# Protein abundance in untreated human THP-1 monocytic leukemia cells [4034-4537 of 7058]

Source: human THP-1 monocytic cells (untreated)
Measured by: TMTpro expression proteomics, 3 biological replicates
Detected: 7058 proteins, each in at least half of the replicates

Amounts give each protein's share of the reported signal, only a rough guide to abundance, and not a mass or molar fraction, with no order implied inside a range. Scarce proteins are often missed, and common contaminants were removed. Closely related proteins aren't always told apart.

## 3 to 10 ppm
ABCC1
ACOX3
ACP3
ACSS1
ACYP1
ADAT2
ADCY9
ADGRL3
AFF4
AIDA
AKAP11
AKT1S1
ALDH7A1
ALOX5AP
ANKRD50
ANKRD54
ANKZF1
AP1G2
AP2S1
APOBEC3C
ARB2A
ARFGEF2
ARG1
ARHGAP9
ARHGEF10
ARMC10
ASPM
ATAD2B
ATG9A
ATL2
ATP11B
ATP13A3
ATP2A3
ATP6AP2
ATRAID
ATRN
AURKAIP1
AVEN
B3GAT3
B4GALT1
B4GAT1
BAIAP2
BCKDK
BCOR
BCR
BDH2
BLOC1S1
BMP8B
BORCS5
BRPF1
BST2
BTBD2
C1orf50
C2orf69
CAMK1D
CAND2
CAPN7
CARD8
CBLL1
CCDC134
CCDC59
CCNB2
CCNH
CD109
CD47
CDC42BPB
CDH2
CDK8
CDKAL1
CDKN2C
CENPE
CENPI
CEP128
CEP192
CEP97
CEPT1
CERS6
CFAP20
CFD
CHCHD7
CHD7
CHFR
CLCC1
CLK3
CNOT4
CNTN1
COG5
COL11A1
COQ7
CORO2B
CRK
CRTC2
CRYBG1
CSNK1A1
CTPS2
CTSL
CUEDC2
CWC22
DCAF10
DCAF11
DCP1B
DCP2
DDI2
DDX12P
DDX49
DDX55
DENND4C
DNAL1
DNM1
DOCK5
DOK1
DOK3
DOP1B
DPAGT1
DPH2
DPH7
DSC2
DSCC1
DTD1
EARS2
EEF2K
EFNB1
EGFL7
ELAVL3
ELOVL5
ELP3
ELP4
EMC2
EMC6
EMILIN2
EPB41
EPB41L3
ERC1
ERGIC2
ERICH1
ERVK3-1
EXO5
EXOC5
F8A1
FAM118B
FAM133B
FAM162A
FAM168B
FAM91A1
FANCD2
FAT1
FBP2
FBXO28
FCER1G
FCGRT
FCHO1
FHL1
FIS1
FLOT1
FLYWCH2
FNDC3A
FNTB
FOXP4
FOXRED1
FRY
FXR2
FYCO1
GALNT1
GALNT7
GCA
GCFC2
GCLC
GDAP2
GGT1
GHITM
GIGYF1
GLE1
GMEB1
GOLT1B
GON4L
GOSR2
GSE1
GTF2H1
GTF2H2
GUF1
H1-6
HACD3
HAUS2
HAX1
HDAC6
HIF1AN
HIKESHI
HIRA
HMCES
HMG20A
HSPA13
HTRA2
HVCN1
IBA57
IBTK
ICAM1
IFT74
IL1RN
IL6R
IMPA2
INTS10
IPO11
IRAK3
IVNS1ABP
JTB
JUND
KANK1
KANSL2
KCMF1
KCTD12
KDM5C
KIF3B
KNOP1
LAS1L
LDHD
LGALS3
LGALS3BP
LIAT1
LIN7C
LMBRD2
LNPK
LPCAT2
LRSAM1
LYPLAL1
LYRM4
MANBA
MAP2K4
MAPKAPK2
MARCKSL1
MARS2
MBP
MCAT
MCM10
MCRIP2
MCUR1
MEAF6
MED15
MED16
MED17
MED24
MED27
MELTF
METTL13
METTL2B
MFF
MGMT
MGST1
MICALL2
MIDEAS
MILR1
MINK1
MIPEP
MITF
MLST8
MMS19
MOB2
MRPL35
MRPS14
MRPS28
MRPS6
MTF2
MTHFS
MTIF2
MTMR12
MTMR14
MTMR3
MTPAP
MTRR
MYC
MYH14
NADSYN1
NAGK
NAT14
NCEH1
NCOA2
NDRG3
NEDD4
NENF
NFATC2
NFXL1
NFYB
NKAP
NKTR
NME3
NOA1
NOP9
NPC1
NPTN
NSMCE3
NT5DC3
NUDT12
NUMB
NXT2
OBI1
ORC5
PAG1
PANK4
PARP12
PASK
PAWR
PAXBP1
PCGF6
PCNT
PDCD6
PDCL
PDE4DIP
PDRG1
PDSS1
PDSS2
PFKFB3
PHC3
PHF23
PHLDB1
PI4KA
PIAS2
PIBF1
PIK3C2A
PIK3CD
PIP5K1C
PJA2
PLAUR
PLEKHF2
PLVAP
PMF1
PMS1
POGLUT1
POGLUT3
POLR1D
POLR2M
POLR3A
POMK
POTEF
POTEI
POU2F1
PPIC
PPIL2
PPM1F
PRCP
PRKAG1
PRORP
PRPF38A
PRR11
PSMD5
PSMG3
PTGFRN
PUDP
PYROXD1
QSOX1
R3HDM1
RAB4B
RABEPK
RABIF
RAD9A
RASSF2
RBM15B
RBM45
RDH14
REEP4
RET
RHOT1
RIOX1
RIPK3
RNF13
RNF14
RNF216
RRP36
RRP7A
SCARB1
SCNM1
SENP1
SENP6
SFXN2
SFXN4
SGTB
SH2D4A
SINHCAF
SKAP2
SLAIN1
SLC17A5
SLC25A12
SLC25A15
SLC25A4
SLC38A5
SLC43A1
SMAP1
SMC5
SMG1
SMPD4
SMTN
SOAT1
SORBS3
SP9
SPARC
SPCS1
SPECC1L
SPG21
SPRYD4
SPTLC2
SSR2
STARD7
STIL
STX12
STXBP5
SUDS3
SUPT4H1
SUV39H1
SYF2
SYNE1
SZT2
TAOK2
TAX1BP3
TBC1D22B
TDG
TENT4B
TEX2
TEX30
TFAP4
TFB2M
TFDP1
THBD
THBS4
TIMM21
TJAP1
TJP2
TMEM126A
TMEM192
TMEM33
TNFAIP2
TNIP1
TOMM22
TOR1AIP2
TP53BP2
TRAM1
TRAPPC3
TRAPPC4
TRAPPC9
TRERF1
TRIM24
TRMU
TRUB1
TRUB2
TSPO
TSR3
TTC14
TTC19
TTC38
TTI2
TUSC2
TXNIP
UBE2B
UBE4A
UBE4B
UBP1
UBR2
UGT3A2
UNC119B
UNC13D
URGCP
USF2
USP48
VAC14
VAMP7
VANGL1
VIPAS39
VIRMA
VKORC1
VPS13A
VPS13B
VPS45
VPS52
VPS53
VRK3
WBP2
WDFY3
WDR44
WDR75
WDR76
WDR89
WRN
WRNIP1
YIF1B
YIPF3
YRDC
YTHDC2
ZBTB33
ZBTB8OS
ZFAND5
ZFC3H1
ZFP36L2
ZHX1
ZMIZ1
ZNF100
ZNF280D
ZNF346
ZNF384
ZNF428
ZNF451
ZNF608
ZNF618
ZNF646
ZNF668
ZNF763
ZNF800
ZNF846